Title: copd-1 – Probable coatomer subunit delta in Caenorhabditis elegans [Q09236]

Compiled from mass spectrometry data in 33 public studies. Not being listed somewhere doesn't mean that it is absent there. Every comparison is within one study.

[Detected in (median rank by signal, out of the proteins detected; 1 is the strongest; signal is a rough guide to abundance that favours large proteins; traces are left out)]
  whole worm	no. 77 of 1400 (1 study)
  young adult	no. 540 of 4900 (3 studies, 400 to 890)
  embryo	no. 380 of 1900 (1 study)
  whole body	no. 700 of 5100 (9 studies, middle half 540 to 890)
  L4 larva	no. 690 of 3800 (2 studies, 680 to 710)
  whole animal	no. 750 of 4300 (5 studies, 370 to 820)
  larva	no. 730 of 3300 (1 study)
  whole organism	no. 820 of 3800 (7 studies, 390 to 960)
  dauer larva	no. 830 of 3100 (1 study)
  intestine	no. 750 of 2100 (1 study)
  adult worm	no. 780 of 2100 (1 study)
  gravid adult	no. 1100 of 3400 (1 study)
  gonad	no. 1100 of 2500 (1 study)

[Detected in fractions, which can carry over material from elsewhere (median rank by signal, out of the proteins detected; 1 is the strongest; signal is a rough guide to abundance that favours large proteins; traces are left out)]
  whole-animal lysate, insoluble fraction	no. 350 of 2700 (1 study)
  L4 larva, mitochondria	no. 700 of 5900 (1 study)
  whole-animal lysate, soluble fraction	no. 650 of 4000 (1 study)
  whole animal, insoluble fraction	no. 680 of 3900 (1 study)

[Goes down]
  added Sip1 vs no added chaperone, in insoluble fraction of lysate from non-synchronized hsp-17 deletion Caenorhabditis elegans heated at 37 °C: 1.5-fold (n=4)

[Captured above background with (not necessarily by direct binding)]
  anti-Lys48-linked polyubiquitin IP vs anti-FLAG control IP, in immunoprecipitates from wild-type Caenorhabditis elegans at day 5 of adulthood: quantified only in K48 polyUb IP (n=3)
  GCN-1 pull-down vs N2 control, in GFP-Trap pull-downs from Caenorhabditis elegans: 16-fold (n=3)
  TurboID::PRG-1 pull-down vs TurboID::PIE-1 3'UTR control, in TurboID proximity-labelling pull-downs from adult Caenorhabditis elegans: 3.4-fold (n=3)

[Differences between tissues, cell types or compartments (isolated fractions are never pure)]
  gonad vs intestine, single-worm tissue, in Caenorhabditis elegans: 2.4-fold lower (n=6)
  gonad vs intestine, tissue pooled from five worms, in Caenorhabditis elegans: 2-fold lower (n=4)
  gonad vs intestine, in Caenorhabditis elegans: 2.9-fold lower (n=3)